== EMC10 – ER membrane protein complex subunit 10, Drosophila melanogaster [Q8IPT0] ==

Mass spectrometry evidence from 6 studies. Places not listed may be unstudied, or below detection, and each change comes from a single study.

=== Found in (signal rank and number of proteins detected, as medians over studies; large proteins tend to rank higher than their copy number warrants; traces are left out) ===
- prepupa; no. 1600 of 6900 (1 study)
- head; no. 2300 of 5800 (2 studies, 1800 to 2800)
- testis; no. 3000 of 5700 (1 study)

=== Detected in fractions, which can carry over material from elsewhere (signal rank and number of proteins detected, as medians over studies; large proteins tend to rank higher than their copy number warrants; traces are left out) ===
- L2-4 cells, membranes; no. 560 of 3900 (1 study)
- L2-4 cells, soluble nuclear extract; no. 780 of 3800 (1 study)
- L2-4 cells, final pellet; no. 750 of 3300 (1 study)

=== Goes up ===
- dissected guts of adult female Drosophila melanogaster | P. entomophila infection (16 h) vs uninfected | 1.7x (n=5)